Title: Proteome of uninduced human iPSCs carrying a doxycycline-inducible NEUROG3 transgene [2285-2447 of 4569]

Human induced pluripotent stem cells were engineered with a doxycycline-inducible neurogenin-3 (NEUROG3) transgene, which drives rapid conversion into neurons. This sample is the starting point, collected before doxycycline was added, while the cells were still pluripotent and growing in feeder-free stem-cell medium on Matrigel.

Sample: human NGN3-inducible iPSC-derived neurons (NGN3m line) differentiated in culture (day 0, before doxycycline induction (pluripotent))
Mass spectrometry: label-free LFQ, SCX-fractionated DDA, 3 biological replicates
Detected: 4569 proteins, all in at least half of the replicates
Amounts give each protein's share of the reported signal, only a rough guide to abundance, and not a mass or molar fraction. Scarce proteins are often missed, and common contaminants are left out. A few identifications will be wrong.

{"rank": 2285, "gene": "HIBADH", "description": "3-hydroxyisobutyrate dehydrogenase, mitochondrial", "amount (ppm)": 48, "seen_in": "3/3"}
{"rank": 2286, "gene": "POLR1G", "description": "DNA-directed RNA polymerase I subunit RPA34", "amount (ppm)": 48, "seen_in": "3/3"}
{"rank": 2287, "gene": "ACOT9", "description": "Acyl-coenzyme A thioesterase 9, mitochondrial", "amount (ppm)": 48, "seen_in": "3/3"}
{"rank": 2288, "gene": "GPS1", "description": "COP9 signalosome complex subunit 1", "amount (ppm)": 48, "seen_in": "3/3"}
{"rank": 2289, "gene": "HCCS", "description": "Holocytochrome c-type synthase", "amount (ppm)": 47, "seen_in": "3/3"}
{"rank": 2290, "gene": "STAG2", "description": "Cohesin subunit SA-2", "amount (ppm)": 47, "seen_in": "3/3"}
{"rank": 2291, "gene": "SYMPK", "description": "Symplekin", "amount (ppm)": 47, "seen_in": "3/3"}
{"rank": 2292, "gene": "BPNT1", "description": "3'(2'),5'-bisphosphate nucleotidase 1", "amount (ppm)": 47, "seen_in": "3/3"}
{"rank": 2293, "gene": "GMDS", "description": "GDP-mannose 4,6 dehydratase", "amount (ppm)": 47, "seen_in": "3/3"}
{"rank": 2294, "gene": "NME1", "description": "Nucleoside diphosphate kinase A", "amount (ppm)": 47, "seen_in": "3/3"}
{"rank": 2295, "gene": "PRCP", "description": "Lysosomal Pro-X carboxypeptidase", "amount (ppm)": 47, "seen_in": "3/3"}
{"rank": 2296, "gene": "BABAM1", "description": "BRISC and BRCA1-A complex member 1", "amount (ppm)": 47, "seen_in": "3/3"}
{"rank": 2297, "gene": "ALDH6A1", "description": "Methylmalonate-semialdehyde/malonate-semialdehyde dehydrogenase [acylating], mitochondrial", "amount (ppm)": 47, "seen_in": "3/3"}
{"rank": 2298, "gene": "HIBCH", "description": "3-hydroxyisobutyryl-CoA hydrolase, mitochondrial", "amount (ppm)": 47, "seen_in": "3/3"}
{"rank": 2299, "gene": "CHMP2A", "description": "Charged multivesicular body protein 2a", "amount (ppm)": 47, "seen_in": "3/3"}
{"rank": 2300, "gene": "PPP1R7", "description": "Protein phosphatase 1 regulatory subunit 7", "amount (ppm)": 47, "seen_in": "3/3"}
{"rank": 2301, "gene": "NOP9", "description": "Nucleolar protein 9", "amount (ppm)": 47, "seen_in": "3/3"}
{"rank": 2302, "gene": "CHAF1A", "description": "Chromatin assembly factor 1 subunit A", "amount (ppm)": 47, "seen_in": "3/3"}
{"rank": 2303, "gene": "MRPS30", "description": "Large ribosomal subunit protein mL65", "amount (ppm)": 47, "seen_in": "3/3"}
{"rank": 2304, "gene": "FANCD2", "description": "Fanconi anemia group D2 protein", "amount (ppm)": 47, "seen_in": "3/3"}
{"rank": 2305, "gene": "PLOD1", "description": "Procollagen-lysine,2-oxoglutarate 5-dioxygenase 1", "amount (ppm)": 47, "seen_in": "3/3"}
{"rank": 2306, "gene": "NENF", "description": "Neudesin", "amount (ppm)": 47, "seen_in": "3/3"}
{"rank": 2307, "gene": "UPF3B", "description": "Regulator of nonsense transcripts 3B", "amount (ppm)": 47, "seen_in": "3/3"}
{"rank": 2308, "gene": "TPRKB", "description": "EKC/KEOPS complex subunit TPRKB", "amount (ppm)": 47, "seen_in": "3/3"}
{"rank": 2309, "gene": "GMNN", "description": "Geminin", "amount (ppm)": 47, "seen_in": "3/3"}
{"rank": 2310, "gene": "POLD3", "description": "DNA polymerase delta subunit 3", "amount (ppm)": 47, "seen_in": "3/3"}
{"rank": 2311, "gene": "ASH2L", "description": "Set1/Ash2 histone methyltransferase complex subunit ASH2", "amount (ppm)": 47, "seen_in": "3/3"}
{"rank": 2312, "gene": "MRPS35", "description": "Small ribosomal subunit protein mS35", "amount (ppm)": 47, "seen_in": "3/3"}
{"rank": 2313, "gene": "SMCHD1", "description": "Structural maintenance of chromosomes flexible hinge domain-containing protein 1", "amount (ppm)": 47, "seen_in": "3/3"}
{"rank": 2314, "gene": "PYCARD", "description": "Apoptosis-associated speck-like protein containing a CARD", "amount (ppm)": 47, "seen_in": "3/3"}
{"rank": 2315, "gene": "MRPS34", "description": "Small ribosomal subunit protein mS34", "amount (ppm)": 47, "seen_in": "3/3"}
{"rank": 2316, "gene": "SPC25", "description": "Kinetochore protein Spc25", "amount (ppm)": 47, "seen_in": "3/3"}
{"rank": 2317, "gene": "MRPL9", "description": "Large ribosomal subunit protein bL9m", "amount (ppm)": 47, "seen_in": "3/3"}
{"rank": 2318, "gene": "IDH3B", "description": "Isocitrate dehydrogenase [NAD] subunit beta, mitochondrial", "amount (ppm)": 47, "seen_in": "3/3"}
{"rank": 2319, "gene": "XPNPEP1", "description": "Xaa-Pro aminopeptidase 1", "amount (ppm)": 47, "seen_in": "3/3"}
{"rank": 2320, "gene": "SPATA31H1", "description": "SPATA31 subfamily H member 1", "amount (ppm)": 47, "seen_in": "3/3"}
{"rank": 2321, "gene": "UTP6", "description": "U3 small nucleolar RNA-associated protein 6 homolog", "amount (ppm)": 46, "seen_in": "3/3"}
{"rank": 2322, "gene": "CYFIP1", "description": "Cytoplasmic FMR1-interacting protein 1", "amount (ppm)": 46, "seen_in": "3/3"}
{"rank": 2323, "gene": "MRPS27", "description": "Small ribosomal subunit protein mS27", "amount (ppm)": 46, "seen_in": "3/3"}
{"rank": 2324, "gene": "DCUN1D5", "description": "DCN1-like protein 5", "amount (ppm)": 46, "seen_in": "3/3"}
{"rank": 2325, "gene": "EFHD2", "description": "EF-hand domain-containing protein D2", "amount (ppm)": 46, "seen_in": "3/3"}
{"rank": 2326, "gene": "ITPK1", "description": "Inositol-tetrakisphosphate 1-kinase", "amount (ppm)": 46, "seen_in": "3/3"}
{"rank": 2327, "gene": "STXBP2", "description": "Syntaxin-binding protein 2", "amount (ppm)": 46, "seen_in": "3/3"}
{"rank": 2328, "gene": "FSTL1", "description": "Follistatin-related protein 1", "amount (ppm)": 46, "seen_in": "3/3"}
{"rank": 2329, "gene": "HAUS4", "description": "HAUS augmin-like complex subunit 4", "amount (ppm)": 46, "seen_in": "3/3"}
{"rank": 2330, "gene": "PPP1R8", "description": "Nuclear inhibitor of protein phosphatase 1", "amount (ppm)": 46, "seen_in": "3/3"}
{"rank": 2331, "gene": "DDX56", "description": "Probable ATP-dependent RNA helicase DDX56", "amount (ppm)": 46, "seen_in": "3/3"}
{"rank": 2332, "gene": "NHLRC2", "description": "NHL repeat-containing protein 2", "amount (ppm)": 46, "seen_in": "3/3"}
{"rank": 2333, "gene": "YES1", "description": "Tyrosine-protein kinase Yes", "amount (ppm)": 46, "seen_in": "3/3"}
{"rank": 2334, "gene": "SMARCD1", "description": "SWI/SNF-related matrix-associated actin-dependent regulator of chromatin subfamily D member 1", "amount (ppm)": 46, "seen_in": "3/3"}
{"rank": 2335, "gene": "IMPA1", "description": "Inositol monophosphatase 1", "amount (ppm)": 46, "seen_in": "3/3"}
{"rank": 2336, "gene": "MRPL58", "description": "Large ribosomal subunit protein mL62", "amount (ppm)": 46, "seen_in": "3/3"}
{"rank": 2337, "gene": "GPATCH4", "description": "G patch domain-containing protein 4", "amount (ppm)": 46, "seen_in": "3/3"}
{"rank": 2338, "gene": "PLCG1", "description": "1-phosphatidylinositol 4,5-bisphosphate phosphodiesterase gamma-1", "amount (ppm)": 46, "seen_in": "3/3"}
{"rank": 2339, "gene": "HTATIP2", "description": "Protein HTATIP2", "amount (ppm)": 46, "seen_in": "3/3"}
{"rank": 2340, "gene": "MAIP1", "description": "m-AAA protease-interacting protein 1, mitochondrial", "amount (ppm)": 46, "seen_in": "3/3"}
{"rank": 2341, "gene": "ASPH", "description": "Aspartyl/asparaginyl beta-hydroxylase", "amount (ppm)": 46, "seen_in": "3/3"}
{"rank": 2342, "gene": "SNX9", "description": "Sorting nexin-9", "amount (ppm)": 46, "seen_in": "3/3"}
{"rank": 2343, "gene": "BIN1", "description": "Myc box-dependent-interacting protein 1", "amount (ppm)": 46, "seen_in": "3/3"}
{"rank": 2344, "gene": "AIP", "description": "AH receptor-interacting protein", "amount (ppm)": 46, "seen_in": "3/3"}
{"rank": 2345, "gene": "PCM1", "description": "Pericentriolar material 1", "amount (ppm)": 46, "seen_in": "3/3"}
{"rank": 2346, "gene": "RNASEH2A", "description": "Ribonuclease H2 subunit A", "amount (ppm)": 46, "seen_in": "3/3"}
{"rank": 2347, "gene": "YLPM1", "description": "YLP motif-containing protein 1", "amount (ppm)": 46, "seen_in": "3/3"}
{"rank": 2348, "gene": "LGALS1", "description": "Galectin-1", "amount (ppm)": 46, "seen_in": "3/3"}
{"rank": 2349, "gene": "TRIP12", "description": "E3 ubiquitin-protein ligase TRIP12", "amount (ppm)": 46, "seen_in": "3/3"}
{"rank": 2350, "gene": "GNL1", "description": "Guanine nucleotide-binding protein-like 1", "amount (ppm)": 46, "seen_in": "3/3"}
{"rank": 2351, "gene": "ANAPC7", "description": "Anaphase-promoting complex subunit 7", "amount (ppm)": 46, "seen_in": "3/3"}
{"rank": 2352, "gene": "NDUFA12", "description": "NADH dehydrogenase [ubiquinone] 1 alpha subcomplex subunit 12", "amount (ppm)": 46, "seen_in": "3/3"}
{"rank": 2353, "gene": "TTN", "description": "Titin", "amount (ppm)": 46, "seen_in": "2/3"}
{"rank": 2354, "gene": "ATP5MJ", "description": "ATP synthase F(0) complex subunit j, mitochondrial", "amount (ppm)": 45, "seen_in": "3/3"}
{"rank": 2355, "gene": "MOB1B/MOB1A", "description": "MOB kinase activator 1B", "amount (ppm)": 45, "seen_in": "3/3"}
{"rank": 2356, "gene": "PRKAR1A", "description": "cAMP-dependent protein kinase type I-alpha regulatory subunit", "amount (ppm)": 45, "seen_in": "3/3"}
{"rank": 2357, "gene": "SUPT6H", "description": "Transcription elongation factor SPT6", "amount (ppm)": 45, "seen_in": "3/3"}
{"rank": 2358, "gene": "LANCL2", "description": "LanC-like protein 2", "amount (ppm)": 45, "seen_in": "3/3"}
{"rank": 2359, "gene": "SPINT1", "description": "Kunitz-type protease inhibitor 1", "amount (ppm)": 45, "seen_in": "3/3"}
{"rank": 2360, "gene": "APOO", "description": "MICOS complex subunit MIC26", "amount (ppm)": 45, "seen_in": "3/3"}
{"rank": 2361, "gene": "AR", "description": "Androgen receptor", "amount (ppm)": 45, "seen_in": "3/3"}
{"rank": 2362, "gene": "STK38L", "description": "Serine/threonine-protein kinase 38-like", "amount (ppm)": 45, "seen_in": "3/3"}
{"rank": 2363, "gene": "STT3B", "description": "Dolichyl-diphosphooligosaccharide--protein glycosyltransferase subunit STT3B", "amount (ppm)": 45, "seen_in": "3/3"}
{"rank": 2364, "gene": "NUP85", "description": "Nuclear pore complex protein Nup85", "amount (ppm)": 45, "seen_in": "3/3"}
{"rank": 2365, "gene": "YTHDF1", "description": "YTH domain-containing family protein 1", "amount (ppm)": 45, "seen_in": "3/3"}
{"rank": 2366, "gene": "DCUN1D1", "description": "DCN1-like protein 1", "amount (ppm)": 45, "seen_in": "3/3"}
{"rank": 2367, "gene": "MRPL55", "description": "Large ribosomal subunit protein mL55", "amount (ppm)": 45, "seen_in": "3/3"}
{"rank": 2368, "gene": "PGM2L1", "description": "Glucose 1,6-bisphosphate synthase", "amount (ppm)": 45, "seen_in": "3/3"}
{"rank": 2369, "gene": "NUP210", "description": "Nuclear pore membrane glycoprotein 210", "amount (ppm)": 45, "seen_in": "3/3"}
{"rank": 2370, "gene": "SMIM20", "description": "Small integral membrane protein 20", "amount (ppm)": 45, "seen_in": "3/3"}
{"rank": 2371, "gene": "RSF1", "description": "Remodeling and spacing factor 1", "amount (ppm)": 45, "seen_in": "3/3"}
{"rank": 2372, "gene": "ACSS2", "description": "Acetyl-coenzyme A synthetase, cytoplasmic", "amount (ppm)": 45, "seen_in": "3/3"}
{"rank": 2373, "gene": "CDC27", "description": "Cell division cycle protein 27 homolog", "amount (ppm)": 45, "seen_in": "3/3"}
{"rank": 2374, "gene": "GLUL", "description": "Glutamine synthetase", "amount (ppm)": 45, "seen_in": "3/3"}
{"rank": 2375, "gene": "UROD", "description": "Uroporphyrinogen decarboxylase", "amount (ppm)": 45, "seen_in": "3/3"}
{"rank": 2376, "gene": "PTPN11", "description": "Tyrosine-protein phosphatase non-receptor type 11", "amount (ppm)": 45, "seen_in": "3/3"}
{"rank": 2377, "gene": "ESF1", "description": "ESF1 homolog", "amount (ppm)": 45, "seen_in": "3/3"}
{"rank": 2378, "gene": "UFSP2", "description": "Ufm1-specific protease 2", "amount (ppm)": 44, "seen_in": "3/3"}
{"rank": 2379, "gene": "KIF22", "description": "Kinesin-like protein KIF22", "amount (ppm)": 44, "seen_in": "3/3"}
{"rank": 2380, "gene": "CELF2", "description": "CUGBP Elav-like family member 2", "amount (ppm)": 44, "seen_in": "3/3"}
{"rank": 2381, "gene": "DIDO1", "description": "Death-inducer obliterator 1", "amount (ppm)": 44, "seen_in": "3/3"}
{"rank": 2382, "gene": "BEND3", "description": "BEN domain-containing protein 3", "amount (ppm)": 44, "seen_in": "3/3"}
{"rank": 2383, "gene": "PKP2", "description": "Plakophilin-2", "amount (ppm)": 44, "seen_in": "3/3"}
{"rank": 2384, "gene": "GTF3C4", "description": "General transcription factor 3C polypeptide 4", "amount (ppm)": 44, "seen_in": "3/3"}
{"rank": 2385, "gene": "ADI1", "description": "Acireductone dioxygenase", "amount (ppm)": 44, "seen_in": "3/3"}
{"rank": 2386, "gene": "PLEKHG3", "description": "Pleckstrin homology domain-containing family G member 3", "amount (ppm)": 44, "seen_in": "3/3"}
{"rank": 2387, "gene": "LIPA", "description": "Lysosomal acid lipase/cholesteryl ester hydrolase", "amount (ppm)": 44, "seen_in": "3/3"}
{"rank": 2388, "gene": "GNG2", "description": "Guanine nucleotide-binding protein G(I)/G(S)/G(O) subunit gamma-2", "amount (ppm)": 44, "seen_in": "2/3"}
{"rank": 2389, "gene": "LUC7L", "description": "Putative RNA-binding protein Luc7-like 1", "amount (ppm)": 44, "seen_in": "3/3"}
{"rank": 2390, "gene": "LIMD2", "description": "LIM domain-containing protein 2", "amount (ppm)": 44, "seen_in": "3/3"}
{"rank": 2391, "gene": "YARS2", "description": "Tyrosine--tRNA ligase, mitochondrial", "amount (ppm)": 44, "seen_in": "3/3"}
{"rank": 2392, "gene": "POMP", "description": "Proteasome maturation protein", "amount (ppm)": 44, "seen_in": "3/3"}
{"rank": 2393, "gene": "CHCHD3", "description": "MICOS complex subunit MIC19", "amount (ppm)": 44, "seen_in": "3/3"}
{"rank": 2394, "gene": "POLD2", "description": "DNA polymerase delta subunit 2", "amount (ppm)": 44, "seen_in": "3/3"}
{"rank": 2395, "gene": "DCTD", "description": "Deoxycytidylate deaminase", "amount (ppm)": 44, "seen_in": "3/3"}
{"rank": 2396, "gene": "STXBP3", "description": "Syntaxin-binding protein 3", "amount (ppm)": 44, "seen_in": "3/3"}
{"rank": 2397, "gene": "VPS4B", "description": "Vacuolar protein sorting-associated protein 4B", "amount (ppm)": 44, "seen_in": "3/3"}
{"rank": 2398, "gene": "KDM3B", "description": "Lysine-specific demethylase 3B", "amount (ppm)": 44, "seen_in": "3/3"}
{"rank": 2399, "gene": "MAP1S", "description": "Microtubule-associated protein 1S", "amount (ppm)": 44, "seen_in": "3/3"}
{"rank": 2400, "gene": "GOLM1", "description": "Golgi membrane protein 1", "amount (ppm)": 44, "seen_in": "3/3"}
{"rank": 2401, "gene": "UFC1", "description": "Ubiquitin-fold modifier-conjugating enzyme 1", "amount (ppm)": 44, "seen_in": "3/3"}
{"rank": 2402, "gene": "PREPL", "description": "Prolyl endopeptidase-like", "amount (ppm)": 44, "seen_in": "3/3"}
{"rank": 2403, "gene": "LAMTOR3", "description": "Ragulator complex protein LAMTOR3", "amount (ppm)": 44, "seen_in": "2/3"}
{"rank": 2404, "gene": "UBE2Z", "description": "Ubiquitin-conjugating enzyme E2 Z", "amount (ppm)": 44, "seen_in": "3/3"}
{"rank": 2405, "gene": "ZC3H11A", "description": "Zinc finger CCCH domain-containing protein 11A", "amount (ppm)": 44, "seen_in": "3/3"}
{"rank": 2406, "gene": "MIPEP", "description": "Mitochondrial intermediate peptidase", "amount (ppm)": 44, "seen_in": "3/3"}
{"rank": 2407, "gene": "ITGAV", "description": "Integrin alpha-V", "amount (ppm)": 43, "seen_in": "3/3"}
{"rank": 2408, "gene": "NVL", "description": "Nuclear valosin-containing protein-like", "amount (ppm)": 43, "seen_in": "3/3"}
{"rank": 2409, "gene": "KLHL7", "description": "Kelch-like protein 7", "amount (ppm)": 43, "seen_in": "3/3"}
{"rank": 2410, "gene": "PAXBP1", "description": "PAX3- and PAX7-binding protein 1", "amount (ppm)": 43, "seen_in": "3/3"}
{"rank": 2411, "gene": "CSNK1A1/CSNK1A1L", "description": "Casein kinase I isoform alpha", "amount (ppm)": 43, "seen_in": "3/3"}
{"rank": 2412, "gene": "EEA1", "description": "Early endosome antigen 1", "amount (ppm)": 43, "seen_in": "3/3"}
{"rank": 2413, "gene": "AKAP17A", "description": "A-kinase anchor protein 17A", "amount (ppm)": 43, "seen_in": "3/3"}
{"rank": 2414, "gene": "HMOX1", "description": "Heme oxygenase 1", "amount (ppm)": 43, "seen_in": "3/3"}
{"rank": 2415, "gene": "PCYOX1", "description": "Prenylcysteine oxidase 1", "amount (ppm)": 43, "seen_in": "3/3"}
{"rank": 2416, "gene": "MAP7", "description": "Ensconsin", "amount (ppm)": 43, "seen_in": "3/3"}
{"rank": 2417, "gene": "MRPS31", "description": "Small ribosomal subunit protein mS31", "amount (ppm)": 43, "seen_in": "3/3"}
{"rank": 2418, "gene": "TRRAP", "description": "Transformation/transcription domain-associated protein", "amount (ppm)": 43, "seen_in": "3/3"}
{"rank": 2419, "gene": "AKAP8", "description": "A-kinase anchor protein 8", "amount (ppm)": 43, "seen_in": "3/3"}
{"rank": 2420, "gene": "RCL1", "description": "RNA 3'-terminal phosphate cyclase-like protein", "amount (ppm)": 43, "seen_in": "3/3"}
{"rank": 2421, "gene": "CCDC59", "description": "Thyroid transcription factor 1-associated protein 26", "amount (ppm)": 43, "seen_in": "3/3"}
{"rank": 2422, "gene": "ZSCAN10", "description": "Zinc finger and SCAN domain-containing protein 10", "amount (ppm)": 43, "seen_in": "3/3"}
{"rank": 2423, "gene": "ILK", "description": "Scaffold protein ILK", "amount (ppm)": 43, "seen_in": "3/3"}
{"rank": 2424, "gene": "RBM15", "description": "RNA-binding protein 15", "amount (ppm)": 43, "seen_in": "3/3"}
{"rank": 2425, "gene": "NDC80", "description": "Kinetochore protein NDC80 homolog", "amount (ppm)": 43, "seen_in": "3/3"}
{"rank": 2426, "gene": "MGME1", "description": "Mitochondrial genome maintenance exonuclease 1", "amount (ppm)": 43, "seen_in": "3/3"}
{"rank": 2427, "gene": "H0YC42", "description": "Tumor protein D52", "amount (ppm)": 43, "seen_in": "3/3"}
{"rank": 2428, "gene": "ELP3", "description": "Elongator complex protein 3", "amount (ppm)": 43, "seen_in": "3/3"}
{"rank": 2429, "gene": "IPO11", "description": "Importin-11", "amount (ppm)": 43, "seen_in": "3/3"}
{"rank": 2430, "gene": "PAQR4", "description": "Progestin and adipoQ receptor family member 4", "amount (ppm)": 43, "seen_in": "3/3"}
{"rank": 2431, "gene": "CYB5R2", "description": "NADH-cytochrome b5 reductase 2", "amount (ppm)": 43, "seen_in": "3/3"}
{"rank": 2432, "gene": "SUPT4H1", "description": "Transcription elongation factor SPT4", "amount (ppm)": 43, "seen_in": "2/3"}
{"rank": 2433, "gene": "ARHGEF2", "description": "Rho guanine nucleotide exchange factor 2", "amount (ppm)": 43, "seen_in": "3/3"}
{"rank": 2434, "gene": "ACO1", "description": "Cytoplasmic aconitate hydratase", "amount (ppm)": 43, "seen_in": "3/3"}
{"rank": 2435, "gene": "GOLGA2", "description": "Golgin subfamily A member 2", "amount (ppm)": 43, "seen_in": "3/3"}
{"rank": 2436, "gene": "C9orf78", "description": "Splicing factor C9orf78", "amount (ppm)": 43, "seen_in": "3/3"}
{"rank": 2437, "gene": "TRA2A", "description": "Transformer-2 protein homolog alpha", "amount (ppm)": 43, "seen_in": "3/3"}
{"rank": 2438, "gene": "SCARB2", "description": "Lysosome membrane protein 2", "amount (ppm)": 43, "seen_in": "3/3"}
{"rank": 2439, "gene": "TRIM33", "description": "E3 ubiquitin-protein ligase TRIM33", "amount (ppm)": 43, "seen_in": "3/3"}
{"rank": 2440, "gene": "DPH5", "description": "Diphthine methyl ester synthase", "amount (ppm)": 43, "seen_in": "3/3"}
{"rank": 2441, "gene": "COQ8A", "description": "Atypical kinase COQ8A, mitochondrial", "amount (ppm)": 43, "seen_in": "3/3"}
{"rank": 2442, "gene": "TACO1", "description": "Translational activator of cytochrome c oxidase 1", "amount (ppm)": 43, "seen_in": "3/3"}
{"rank": 2443, "gene": "M0QYT0", "description": "RRM domain-containing protein", "amount (ppm)": 43, "seen_in": "3/3"}
{"rank": 2444, "gene": "SCYL1", "description": "N-terminal kinase-like protein", "amount (ppm)": 42, "seen_in": "3/3"}
{"rank": 2445, "gene": "RACGAP1", "description": "Rac GTPase-activating protein 1", "amount (ppm)": 42, "seen_in": "3/3"}
{"rank": 2446, "gene": "PMS1", "description": "PMS1 protein homolog 1", "amount (ppm)": 42, "seen_in": "3/3"}
{"rank": 2447, "gene": "HECTD1", "description": "E3 ubiquitin-protein ligase HECTD1", "amount (ppm)": 42, "seen_in": "3/3"}